BT_2540, Two-component system sensor histidine kinase, Bacteroides thetaiotaomicron [Q8A4Q7]

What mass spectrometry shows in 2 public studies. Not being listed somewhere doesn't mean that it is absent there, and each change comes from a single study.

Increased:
• Bacteroides thetaiotaomicron VPI-5482 cultures in minimal medium; egg-white protein vs glucose as sole carbon source: 2-fold (n=3)
• whole cells of Bacteroides thetaiotaomicron VPI-5482; BT1221 (G6PDH) deletion vs wild type: 2-fold (n=6)
• whole cells of Bacteroides thetaiotaomicron VPI-5482; rokA (glucokinase) deletion vs wild type: 2.5-fold (n=5)
• whole cells of Bacteroides thetaiotaomicron VPI-5482; rokA deletion in ppGpp0 background vs ppGpp0 alone: 2.5-fold (n=6)